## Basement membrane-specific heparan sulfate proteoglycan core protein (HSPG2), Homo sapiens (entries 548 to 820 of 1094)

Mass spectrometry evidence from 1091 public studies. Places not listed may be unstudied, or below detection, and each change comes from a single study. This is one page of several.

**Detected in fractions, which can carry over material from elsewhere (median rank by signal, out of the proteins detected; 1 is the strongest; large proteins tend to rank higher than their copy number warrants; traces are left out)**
  cerebral cortex, microvessels | #1 of 6100 (1 study)
  PANC-1 cells, extracellular vesicles | #1 of 2500 (1 study)
  brain microvessels, microvessels | #1 of 1600 (1 study)
  AsPC-1 cells, culture medium | #1 of 1300 (1 study)
  colorectal cancer cell lines, culture medium | #6 of 4100 (1 study)
  HUVEC, extracellular matrix deposit | #4 of 1700 (1 study)
  omentum, extracellular matrix | #3 of 730 (1 study)
  lung, extracellular matrix | #2 of 320 (1 study)
  HPDE cells, culture medium | #5 of 2000 (1 study)
  T-47D cells, extracellular vesicles | #3 of 690 (1 study)
  RPE-1 cells, cell-derived extracellular matrix | #4 of 1200 (1 study)
  LS1034 cells, culture medium | #10 of 5700 (1 study)
  blood vessel organoids, secretome | #3 of 510 (1 study)
  lung scaffold, decellularized extracellular matrix | #3 of 480 (1 study)
  cancer-associated fibroblasts, culture medium | #7 of 2300 (2 studies, 4 to 10)
  NCI-H358 cells in decellularized lung scaffold, extracellular matrix extract (Homo sapiens with Rattus norvegicus) | #8 of 3000 (1 study)
  HT-29 cells, culture medium | #7 of 2200 (1 study)
  LAPC-4 cells, extracellular vesicles | #12 of 5600 (1 study)
  A549 cells, culture medium | #7 of 1400 (3 studies, 2 to 170)
  myotubes, culture medium | #10 of 2500 (1 study)
  prefrontal cortex, extracellular matrix | #4 of 350 (1 study)
  skin fibroblasts, extracellular vesicles | #5 of 520 (1 study)
  hippocampus, extracellular matrix | #5 of 500 (1 study)
  adipocytes, culture medium | #9 of 1600 (1 study)
  lung fibroblasts, extracellular matrix | #7 of 850 (1 study)
  HCC4011 cells, culture medium | #7 of 850 (1 study)
  placenta, extracellular matrix | #8 of 1100 (1 study)
  aortic valve, core matrisome extract | #7 of 740 (1 study)
  left ventricle, extracellular matrix | #4 of 190 (1 study)
  HUVEC, culture medium | #17 of 3100 (1 study)
  HNSCC cell lines, culture medium | #17 of 3000 (1 study)
  Caco-2 cells, extracellular vesicles | #13 of 1700 (1 study)
  pancreatic cancer cell lines, culture medium | #18 of 2900 (2 studies, 11 to 25)
  MDA-MB-231 cells, culture medium | #19 of 2700 (3 studies, 7 to 110)
  aorta, whole extract | #13 of 1200 (1 study)
  HT-29 cells, extracellular vesicles | #19 of 2300 (1 study)
  vascular smooth muscle cells, extracellular matrix | #9 of 480 (1 study)
  Capan-2 cells, culture medium | #10 of 560 (1 study)
  COLO 205 cells, extracellular vesicles | #20 of 2100 (1 study)
  medulloblastoma cell lines, extracellular vesicles | #6 of 180 (1 study)
  COLO 205 cells, culture medium | #21 of 2200 (1 study)
  brain microvascular endothelial cells, extracellular vesicles | #18 of 1500 (3 studies, 1 to 130)
  lung microvascular endothelial cells, culture medium | #8 of 300 (1 study)
  AGS cells, extracellular vesicles | #18 of 1400 (1 study)
  cerebellum, extracellular matrix | #10 of 390 (1 study)
  H522 cells, culture medium | #18 of 1300 (1 study)
  osteochondral explant culture medium, culture medium | #11 of 450 (1 study)
  fimbria, extracellular matrix-enriched fraction | #6 of 110 (1 study)
  IGR37 cells, insoluble secretome fraction | #12 of 420 (1 study)
  skin, soluble ECM extract | #16 of 700 (1 study)
  aorta, anion exchange late peak | #21 of 1200 (1 study)
  mesenchymal stem cells, culture medium | #19 of 950 (1 study)
  BxPC-3 cells, culture medium | #32 of 2600 (1 study)
  mesenchymal stromal cells, extracellular vesicles | #30 of 2200 (1 study)
  lung cancer cell lines, culture medium | #42 of 4100 (1 study)
  breast fibroblasts, extracellular vesicles | #23 of 1100 (1 study)
  breast adipose tissue, extracellular vesicles | #33 of 2300 (1 study)
  iPSC-derived cardiomyocytes, culture medium | #28 of 1500 (1 study)
  HCC4006 cells, culture medium | #21 of 850 (1 study)
  dermal fibroblasts, extracellular matrix | #27 of 1400 (1 study)
  HBEC34-KT cells, culture medium | #27 of 1400 (1 study)
  nasal epithelial cells, mucus | #46 of 4000 (1 study)
  bronchial epithelial cells, apical secretome | #17 of 500 (1 study)
  aorta, anion exchange early peak | #27 of 1200 (1 study)
  dermis, salt-extractable matrix | #20 of 640 (1 study)
  DiFi cells, extracellular nanoparticles | #29 of 1300 (1 study)
  fallopian tube, extracellular matrix-enriched fraction | #9 of 120 (1 study)
  bronchial epithelial cells, mucus | #52 of 4000 (1 study)
  spinal cord, insoluble fraction | #22 of 690 (1 study)
  amniotic fluid, depleted of abundant proteins (Homo sapiens with Human cytomegalovirus) | #26 of 960 (1 study)
  SK-OV-3 cells, extracellular vesicles | #29 of 1200 (1 study)
  aorta, heparin cation exchange peak | #38 of 1900 (1 study)
  angular gyrus, sarkosyl-insoluble fraction | #77 of 7500 (1 study)
  KM12L4a cells, culture medium | #47 of 2700 (1 study)
  breast, extracellular matrix | #21 of 540 (1 study)
  MRC-5 cells, extracellular vesicles | #27 of 860 (2 studies, 18 to 36)
  brain tumor, extracellular matrix | #17 of 340 (1 study)
  SUIT-2 cells, culture medium | #42 of 1900 (1 study)
  stem cells from human exfoliated deciduous teeth, culture medium | #45 of 2100 (1 study)
  H1975 cells, culture medium | #30 of 920 (2 studies, 14 to 46)
  engineered vascular tissue, ECM-enriched extract (guanidine) | #88 of 7800 (1 study)
  lung, insoluble fraction | #37 of 1400 (1 study)
  AGS cells, extracellular vesicles (Homo sapiens with Helicobacter pylori) | #40 of 1600 (1 study)
  endometrial stromal cells, culture medium | #25 of 620 (1 study)
  iPSC-derived cardiac fibroblast matrix, decellularized extracellular matrix | #77 of 5700 (1 study)
  endothelial cells, extracellular vesicles | #34 of 1100 (1 study)
  keratinocytes, culture medium | #38 of 1400 (2 studies, 29 to 48)
  adipose-derived stem cells, culture medium | #29 of 700 (1 study)
  H2228 cells, culture medium | #41 of 1300 (1 study)
  cerebral organoids, extracellular vesicles | #40 of 1300 (1 study)
  cerebral cortex, insoluble fraction | #39 of 1200 (1 study)
  anterior tibialis tendon, interfascicular matrix | #12 of 110 (1 study)
  glioma cells, extracellular vesicles | #36 of 980 (1 study)
  cingulate gyrus, sarkosyl-insoluble fraction | #38 of 1100 (1 study)
  ASC52telo cells, extracellular vesicles | #71 of 3700 (1 study)
  HPDE H6c7 cells, culture medium | #27 of 510 (1 study)
  bone marrow mesenchymal stromal cells, culture medium | #40 of 1100 (2 studies, 40 to 41)
  MOLM-14 cells, extracellular vesicles | #66 of 2800 (1 study)
  pancreatic stellate cells, culture medium | #58 of 2100 (1 study)
  urine, glycosaminoglycan glycopeptide enrichment | #6 of 21 (1 study)
  parietal cortex, extracellular matrix | #32 of 590 (1 study)
  keratinocytes, integrin adhesion complexes | #51 of 1500 (1 study)
  pancreatic cancer cell lines, cell surface | #81 of 3600 (1 study)
  LN-229 cells, culture medium | #19 of 200 (1 study)
  H1299 cells, extracellular vesicles | #35 of 640 (1 study)
  A431 cells, culture medium | #48 of 1100 (1 study)
  Achilles tendon, interfascicular matrix | #14 of 95 (1 study)
  SW480 cells, extracellular vesicles | #67 of 2000 (1 study)
  RL95-2 cells, extracellular vesicles | #57 of 1400 (1 study)
  bone marrow mesenchymal stem cells, culture medium | #42 of 760 (2 studies, 8 to 76)
  atherosclerotic plaque, culture medium | #33 of 470 (1 study)
  MIA PaCa-2 cells, culture medium | #77 of 2500 (3 studies, 24 to 88)
  3D bone model, culture medium | #73 of 2300 (1 study)
  dental pulp stem cells, culture medium | #75 of 2300 (1 study)
  H3255 cells, culture medium | #48 of 840 (1 study)
  ovary, extracellular matrix-enriched fraction | #25 of 220 (1 study)
  dermal fibroblasts, culture medium | #66 of 1500 (2 studies, 25 to 110)
  HCT116 cells, extracellular vesicles | #61 of 1200 (2 studies, 43 to 79)
  pancreatic ductal adenocarcinoma cells, secretome | #99 of 3100 (1 study)
  urine, light chain extract | #23 of 160 (1 study)
  liver, low-speed pellet | #110 of 3600 (1 study)
  WI-26 fibroblasts, culture medium | #80 of 2000 (1 study)
  HCT116 cells, mitochondria | #97 of 2700 (1 study)
  lung, extracellular vesicles | #83 of 1800 (1 study)
  palmar fascia, decellularized extracellular matrix | #41 of 430 (1 study)
  MDA-MB-468 cells, culture medium | #98 of 2400 (1 study)
  HepG2 cells, mitochondria | #85 of 1700 (1 study)
  adipose-derived mesenchymal stem cells, culture medium | #35 of 270 (1 study)
  brain, extracellular matrix | #75 of 1200 (1 study)
  pancreatic cancer cell lines, nucleus | #110 of 2800 (1 study)
  LoVo cells, extracellular vesicles | #97 of 2000 (1 study)
  HCC4018 cells, culture medium | #85 of 1500 (1 study)
  umbilical vein endothelial cells, culture medium | #25 of 120 (1 study)
  H1650 cells, culture medium | #62 of 730 (1 study)
  iPSC-derived astrocytes, extracellular vesicles | #140 of 3600 (1 study)
  carotid atherosclerotic plaque, extracellular vesicles | #74 of 980 (2 studies, 69 to 80)
  N/TERT keratinocytes, culture medium | #66 of 740 (1 study)
  RPE-1 cells, culture medium | #50 of 410 (1 study)
  MDA-MB-231 cells, extracellular vesicles | #100 of 1800 (7 studies, 4 to 340)
  cerebrospinal fluid, extracellular vesicles | #91 of 1300 (1 study)
  NB-19 cells, culture medium | #73 of 750 (1 study)
  hemodialysis filter membrane eluate, eluate | #86 of 1000 (1 study)
  NCI-H358 tumoroids, extracellular matrix extract | #140 of 2500 (1 study)
  PANC-1 cells, culture medium | #120 of 1600 (3 studies, 1 to 170)
  iPSC-derived astrocytes, culture medium | #160 of 3100 (1 study)
  adipose-derived mesenchymal stromal cells, culture medium | #88 of 870 (4 studies, 39 to 200)
  endometrial tumor, extracellular vesicles | #91 of 900 (1 study)
  amniotic fluid, extracellular vesicles | #180 of 3400 (3 studies, 90 to 350)
  articular cartilage explants, culture medium | #67 of 460 (1 study)
  Expi293F cells, extracellular vesicles | #170 of 2900 (1 study)
  iPSC-derived astrocytes, extracellular vesicles (Homo sapiens with JC polyomavirus) | #190 of 3600 (1 study)
  urine, extracellular vesicles | #110 of 1100 (7 studies, 52 to 540)
  PC-3 cells, extracellular vesicles | #110 of 1000 (3 studies, 19 to 260)
  adipocytes, mitochondria | #150 of 2000 (1 study)
  cardiac progenitor cells, extracellular vesicles | #110 of 960 (2 studies, 26 to 180)
  trophectoderm stem cells, cell surface | #110 of 1000 (1 study)
  HIPEC cells, extracellular vesicles (Homo sapiens with Human betaherpesvirus 5) | #170 of 2300 (1 study)
  prefrontal cortex, small extracellular vesicles | #81 of 510 (1 study)
  ascites, extracellular vesicles | #140 of 1600 (2 studies, 55 to 240)
  RKO cells, culture medium | #170 of 2200 (1 study)
  HaCaT cells, culture medium | #130 of 1200 (2 studies, 89 to 160)
  blood, depleted of abundant proteins | #120 of 1100 (1 study)
  cerebrospinal fluid, depleted of abundant proteins | #100 of 750 (3 studies, 77 to 110)
  ascites, depleted of abundant proteins | #77 of 420 (1 study)
  adipocytes, extracellular vesicles | #120 of 920 (1 study)
  fibroblasts, nucleus (Homo sapiens with Murine respirovirus) | #320 of 6600 (1 study)
  glioblastoma cells, culture medium | #190 of 2300 (1 study)
  iPSC-derived motor neurons, synaptosomes | #230 of 3300 (1 study)
  HEK293T cells, culture medium | #160 of 1600 (1 study)
  1411H cells, culture medium | #130 of 990 (1 study)
  fibroblasts, nucleus | #340 of 6600 (1 study)
  SK-MEL-147 cells, extracellular vesicles | #94 of 500 (1 study)
  T24 cells, extracellular matrix | #120 of 880 (1 study)
  HCT116 cells, culture medium | #210 of 2400 (2 studies, 180 to 230)
  HIPEC cells, extracellular vesicles | #200 of 2200 (1 study)
  Kelly cells, culture medium | #110 of 690 (1 study)
  MCF-7 cells, extracellular vesicles | #200 of 2000 (4 studies, 7 to 630)
  OMM2.5 cells, extracellular vesicles | #180 of 1600 (1 study)
  vascular smooth muscle cells, extracellular vesicles | #220 of 2300 (2 studies, 13 to 420)
  blood serum, depleted of abundant proteins | #120 of 750 (2 studies, 120 to 130)
  16HBE14o- cells, extracellular vesicles | #130 of 830 (1 study)
  aqueous humor, depleted of abundant proteins | #100 of 530 (1 study)
  colorectal cancer organoids, culture medium | #280 of 3700 (1 study)
  induced pluripotent stem cells, culture medium | #180 of 1600 (1 study)
  SW480 cells, culture medium | #280 of 3700 (2 studies, 140 to 430)
  MIA PaCa-2 cells, cell surface | #180 of 1300 (1 study)
  pancreatic cells, culture medium | #93 of 370 (1 study)
  AC16 cells, extracellular vesicles | #220 of 2000 (1 study)
  fibroblasts, culture medium | #170 of 1200 (2 studies, 6 to 330)
  MCF10A cells, extracellular vesicles | #190 of 1500 (2 studies, 73 to 310)
  IMR-90 cells, culture medium | #81 of 270 (1 study)
  SW1573 cells, culture medium | #160 of 970 (1 study)
  Caco-2 cells, culture medium | #230 of 2100 (2 studies, 99 to 360)
  virions (Human betaherpesvirus 5 with Homo sapiens) | #220 of 1800 (1 study)
  LNCaP cells, extracellular vesicles | #320 of 3800 (1 study)
  gastric mucus, mucus | #170 of 970 (1 study)
  pericardial fluid, depleted of abundant proteins | #110 of 380 (1 study)
  MDA-MB-231 cells, exosomes | #130 of 530 (1 study)
  amniotic epithelial cells, culture medium | #170 of 890 (1 study)
  metastatic melanoma tissue, extracellular vesicles | #460 of 6000 (1 study)
  J82 cells, extracellular matrix | #120 of 430 (1 study)
  amniotic mesenchymal stem cells, culture medium | #190 of 970 (1 study)
  U2OS cells, mitochondria | #280 of 2100 (1 study)
  LoVo cells, culture medium | #290 of 2100 (1 study)
  BxPC-3 cells, extracellular vesicles | #160 of 650 (1 study)
  liver, RIPA-insoluble fraction | #250 of 1600 (1 study)
  HPDE6-C7 cells, cell-derived extracellular matrix | #160 of 570 (1 study)
  virions (Zaire ebolavirus with Homo sapiens) | #380 of 3300 (1 study)
  blood plasma, depleted of abundant proteins | #260 of 1400 (7 studies, 120 to 880)
  placental mesenchymal stromal cells, extracellular vesicles | #210 of 880 (1 study)
  HEK293T cells, extracellular vesicles | #340 of 2300 (4 studies, 7 to 650)
  RPE1 cells, chromatin | #480 of 4600 (1 study)
  cerebrospinal fluid, bead-enriched fraction | #210 of 880 (1 study)
  coronary artery endothelial cells, nucleus | #250 of 1200 (1 study)
  IMR-90 cells, insoluble fraction | #640 of 7300 (1 study)
  engineered vascular tissue, soluble extract | #730 of 8100 (1 study)
  JEG-3 cells, extracellular vesicles | #330 of 1600 (1 study)
  HEK293 cells, culture medium | #360 of 1900 (2 studies, 350 to 370)
  BxPC-3 cells, extracellular vesicles (Homo sapiens with Rattus norvegicus) | #260 of 960 (1 study)
  pancreatic stellate cells, cell surface | #360 of 1800 (1 study)
  NCI-H2081 cells, culture medium | #350 of 1400 (1 study)
  JEG-3 cells, extracellular vesicles (Homo sapiens with Zika virus) | #380 of 1600 (1 study)
  fibroblasts, organelles | #770 of 6700 (1 study)
  PANC-1 cells, cell surface | #360 of 1400 (1 study)
  fibroblasts, organelles (Homo sapiens with Murine respirovirus) | #790 of 6700 (1 study)
  N/TERT keratinocytes, cell surface | #520 of 2800 (1 study)
  trophectoderm stem cells, extracellular vesicles | #500 of 2300 (1 study)
  RPE1 cells, DNA-protein cross-links | #520 of 2200 (1 study)
  lung, soluble fraction | #530 of 2300 (1 study)
  appendix, lysosome-enriched fraction | #570 of 2100 (1 study)
  HS-5 cells, culture medium | #540 of 1900 (1 study)
  THP-1 cells, culture medium | #570 of 2000 (1 study)
  Huh7 cells, nucleus | #870 of 4200 (1 study)
  hippocampus, RIPA buffer extract | #880 of 4200 (1 study)
  HCT116 cells, membranes | #870 of 3800 (1 study)
  white matter, extracellular vesicles | #890 of 3500 (1 study)
  K562 cells, mitochondria | #870 of 3100 (1 study)
  foreskin fibroblasts, nucleus | #1100 of 4500 (1 study)
  retina, lysis buffer extract | #1200 of 4400 (1 study)
  retina, RIPA buffer extract | #1200 of 4600 (1 study)
  A549 cells, early endosomes (Homo sapiens with Influenza A virus) | #2100 of 7400 (1 study)

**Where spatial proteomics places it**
  endoplasmic reticulum (UniProt gives secreted and extracellular space) | MRC-5 cells, fibroblasts, THP-1 cells
  mitochondrion (UniProt gives secreted and extracellular space) | NCI-H1568 cells, NCI-H1975 cells

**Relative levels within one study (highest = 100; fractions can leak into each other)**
  central nervous system cancer cell lines 100, pleura cancer cell lines 100, soft tissue cancer cell lines 93, ovary cancer cell lines 90, down to haematopoietic and lymphoid cancer cell lines 25
  HBMEC/ciB cells crude membranes 100, HBMEC/ciB cells plasma membrane 99, hCMEC/D3 cells plasma membrane 51, hCMEC/D3 cells crude membranes 32
  HCC1937 cells 100, HCC1569 cells 86, HCC70 cells 77, SK-BR-3 cells 64, down to LCC2 cells 39
  CAL-51 cells 100, HCC1143 cells 56, BT-20 cells 45, SUM149PT cells 42, down to HCC1419 cells 26
  HCC2157 cells 100, HCC1937 cells 96, MDA-MB-231 cells 84, SUM185PE cells 75, down to MDA-MB-453 cells 53
  liver sinusoidal endothelial cells 100, hepatic stellate cells 47, Kupffer cells 21, hepatocytes 7
  foreskin fibroblasts 100, induced pluripotent stem cells 13, embryoid bodies 13
  HT-29 cells 100, induced pluripotent stem cells 34, RKO cells 10
  foreskin fibroblasts 100, embryoid bodies 76, embryonic stem cells 45
  foreskin fibroblasts 100, embryoid bodies 93, embryonic stem cells 41
  HEL92.1.7 cells 100, SET-2 cells 26, Kasumi-1 cells 9, UT-7 cells 8, down to THP-1 cells 2
  NALL-1 cells 100, ALL-PO cells 74, 697 cells 54, RCH-ACV cells 50, down to TANOUE cells 12
  SU.86.86 cells 100, KYSE-270 cells 69, COR-L24 cells 8, TT cells 1
  fibroblastic foci 100, mature scar 58, lung alveoli 38
  fractions of trophectoderm stem cells: extracellular vesicles 100, nanovesicles 33, whole 7
  skull 100, pelvis 55, vertebra 48
  white adipose tissue 100, adipocytes 7, stromal vascular fraction 2
  RPE1 cells 100, U2OS cells 51, HCT116 cells 13, HEK293T cells 9
  cancer-associated fibroblasts culture medium 100, colorectal cancer cell lines culture medium 65, pancreatic cancer cell lines culture medium 39, lung cancer cell lines culture medium 29
  PANC-1 cells 100, SW1990 cells 77, HPAC cells 54, AsPC-1 cells 29, down to MIA PaCa-2 cells 1
  NCI-H1437 cells culture medium 100, NCI-H1975 cells culture medium 30, NCI-H23 cells culture medium 4
  fractions of blood plasma: depleted of abundant proteins 100
  KURAMOCHI cells 100, JHOC-5 cells 68, OVSAHO cells 50, SK-OV-3 cells 26, down to IGROV1 cells 9
  gastric tumor stroma 100, gastric tumor tissue immune cells 24, gastric tumor tissue 7
  fractions of neural stem cells: nucleus 100, whole 20, cytosol 19
  fractions of aorta: anion exchange late peak 100, whole extract 76, heparin cation exchange peak 25
  fractions of MDA-MB-231 cells: large extracellular vesicles 100, small extracellular vesicles 89, motile vesicles 2, blebbisomes 1

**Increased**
  6 Gy irradiation (48 h) vs untreated, in PBRM1 knockout cells, in human 1BR3-hTERT immortalized fibroblasts: 2.8× (n=2)
  cisplatin vs dimethylformamide vehicle, in human A549 lung carcinoma cells: 1.5× (n=5)
  LPS (24 h) vs untreated, in differentiated polarized monolayers of human ARPE-19 cells: 1.4× (n=3)